# Tesc – Calcineurin B homologous protein 3, Mus musculus

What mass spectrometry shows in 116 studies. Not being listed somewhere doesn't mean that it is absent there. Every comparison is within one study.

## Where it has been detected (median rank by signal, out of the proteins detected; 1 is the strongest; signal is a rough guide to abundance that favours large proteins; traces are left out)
- Neuro-2a cells	#1700 of 6900 (3 studies, 850 to 3700)
- mast cells	#1800 of 6600 (1 study)
- gastric epithelial cells	#1800 of 4400 (1 study)
- dorsal root ganglion	#2600 of 8800 (2 studies, 1800 to 3400)
- cardiomyocytes	#2200 of 5800 (2 studies, 1300 to 3000)
- striatum	#2300 of 5700 (7 studies, 1900 to 4400)
- right ventricle	#2200 of 4900 (3 studies, 1800 to 2400)
- submandibular gland	#2000 of 3900 (1 study)
- sublingual gland	#2000 of 3900 (1 study)
- nucleus accumbens	#2400 of 5400 (1 study)
- left ventricle	#2400 of 4900 (3 studies, 2300 to 3000)
- heart	#2300 of 4700 (18 studies, middle half 2100 to 2600)
- T cells	#2300 of 4000 (1 study)
- stomach	#3200 of 7700 (3 studies, 2600 to 4200)
- brain	#2900 of 6000 (21 studies, middle half 2500 to 3500)
- hippocampus	#2900 of 5800 (19 studies, middle half 2500 to 3400)
- sciatic nerve	#3100 of 6700 (4 studies, 2600 to 4200)
- naive CD4+ T cells	#2500 of 4200 (2 studies, 2000 to 3000)
- induced regulatory T cells	#2400 of 3800 (1 study)
- CD4+ T cells	#3400 of 7100 (5 studies, 2700 to 4200)
- heart left ventricle	#2800 of 4600 (2 studies, 2100 to 3500)
- corpus callosum	#2800 of 4500 (1 study)
- hippocampal CA pyramidal cell layer	#2600 of 3800 (1 study)
- prefrontal cortex	#3500 of 6300 (2 studies, 3000 to 3900)
- cerebellum	#3600 of 6700 (4 studies, 2200 to 4100)
- hypothalamus	#3800 of 7100 (3 studies, 3600 to 4400)
- cerebral cortex	#3800 of 6900 (6 studies, 2000 to 4500)
- paw skin	#3800 of 6900 (2 studies, 3800 to 3900)
- γδT17 cells	#3700 of 6100 (1 study)
- Th2 cells	#4100 of 7200 (2 studies, 3500 to 4700)
- kidney	#4100 of 7100 (6 studies, 3700 to 6500)
- cytotoxic T cells	#4000 of 6600 (1 study)
- cortex	#4300 of 6700 (1 study)
- thymus	#4900 of 8000 (1 study)
- kidney tubules	#4500 of 6600 (1 study)
- hippocampal neurons	#5200 of 8000 (1 study)
- thalamus	#5900 of 8800 (1 study)

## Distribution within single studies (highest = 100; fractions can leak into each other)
- left ventricle 100, right ventricle 46, left atrium 8, right atrium 6
- brain 100, kidney 53, liver 31
- stomach 100, heart 68, brain 54, kidney 24
- dorsal root ganglion 100, sciatic nerve 59, dorsal spinal cord 55, paw skin 23

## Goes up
- activated CD8+ T cells isolated from spleen and lymph nodes of mice | D-alpha-hydroxybutyrate vs control | 3.9-fold (n=3)
- mouse CCE embryonic stem cells | Lsd1 knockout vs wild type | 1.4-fold (n=4)

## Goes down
- primary CD4+ T cells from mice transduced with an empty vector | CD3/CD28 activation for 48 h vs non-stimulated, empty vector | 1.8-fold (n=4)
- mouse CCE embryonic stem cells | wild-type LSD1 rescue vs Lsd1 knockout | 1.5-fold (n=4)
- mouse CCE embryonic stem cells | catalytic-mutant LSD1 (A540E/K662A) rescue vs Lsd1 knockout | 1.7-fold (n=4)
- heart tissue of mice | heterozygous Chchd10 mutant knock-in vs wild type | 1.4-fold (n=4)
- left ventricle of adult mice | chronic hypoxia added to high-fat diet and L-NAME vs high-fat diet and L-NAME alone | 1.7-fold (n=5)
- right ventricle of adult mice | chronic hypoxia vs standard chow diet (normoxia) | 1.6-fold (n=4)
- sciatic nerve of 4-week-old female mice | spared nerve injury vs sham surgery, 14 days after | 1.8-fold (n=5)
- sciatic nerve of 4-week-old male mice | spared nerve injury vs sham surgery, 14 days after | 1.8-fold (n=6)

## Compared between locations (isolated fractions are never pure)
- Mus musculus | isolated brain endothelial cells vs full brain tissue | quantified only in Full brain (n=4)
- Mus musculus | dorsal spinal cord vs dorsal root ganglia | 1.7-fold lower (n=6)
- Mus musculus | kidney vs brain | 1.9-fold lower (n=2)
- Mus musculus nuclear extract | kidney vs liver, ZT4 | quantified only in Kidney ZT4 (n=3)
- Mus musculus nuclear extract | kidney vs liver, ZT7 | quantified only in Kidney ZT7 (n=3)
- heart tissue of mice | left atrium vs left ventricle | 10-fold lower (n=3)
- Mus musculus | liver vs brain | 3.3-fold lower (n=2)
- heart tissue of mice | right atrium vs right ventricle | 7.5-fold lower (n=3)